# VIT_08s0007g03830 – Fructose-bisphosphate aldolase, Vitis vinifera

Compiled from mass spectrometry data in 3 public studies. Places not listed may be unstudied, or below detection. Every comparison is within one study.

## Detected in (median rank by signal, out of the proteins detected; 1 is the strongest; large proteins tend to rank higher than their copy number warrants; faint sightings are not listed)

• berry skin  no. 3 of 1000 (1 study)
• berry skin (Vitis vinifera with Vitis berlandieri with Vitis riparia)  no. 4 of 1000 (1 study)
• leaf petiole (Vitis vinifera with Grapevine red blotch virus)  no. 11 of 4000 (1 study)
• berry skin (Vitis vinifera with Vitis labrusca)  no. 7 of 820 (1 study)
• leaf petiole  no. 17 of 3900 (1 study)
• berry mesocarp  no. 14 of 1400 (1 study)
• young leaf (Vitis vinifera with Grapevine red blotch virus)  no. 100 of 2400 (1 study)
• young leaf  no. 130 of 2400 (1 study)
• leaf (Vitis vinifera with Grapevine red blotch virus)  no. 160 of 3000 (1 study)
• leaf  no. 160 of 2900 (1 study)

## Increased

• veraison vs pre-veraison, in berry mesocarp of Niagara Rosada grapevine: 1.6× (n=3)
• post-veraison vs pre-veraison, in berry mesocarp of Niagara Rosada grapevine: 1.7× (n=3)